# MGAL_10B089879 Plasminogen activator inhibitor 1 RNA-binding protein, Mytilus galloprovincialis

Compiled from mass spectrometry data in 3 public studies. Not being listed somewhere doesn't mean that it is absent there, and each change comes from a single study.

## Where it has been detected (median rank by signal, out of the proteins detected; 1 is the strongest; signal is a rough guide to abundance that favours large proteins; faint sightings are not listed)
  oocytes  rank 480 of 2700 (1 study)
  gill  rank 670 of 3600 (1 study)
  hemocytes  rank 460 of 1100 (1 study)